**Drosophila melanogaster LP04239p (Dmel\CG32249) [Q8IRB2]**

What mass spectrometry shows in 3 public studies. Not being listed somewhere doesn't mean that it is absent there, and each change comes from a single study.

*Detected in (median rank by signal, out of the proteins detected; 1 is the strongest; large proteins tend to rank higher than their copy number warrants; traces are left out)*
- prepupa  rank 62 of 6900 (1 study)
- larva  rank 940 of 5100 (2 studies, 820 to 1100)

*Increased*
- fat body of third instar Drosophila melanogaster larvae; POLγ exonuclease-deficient mtDNA mutator vs tamas wild-type control: 7.7× (n=4)
- wing imaginal discs of third-instar larvae of Drosophila melanogaster; RpS3 heterozygous mutant vs wild type: quantified only in RpS3+/- (n=3)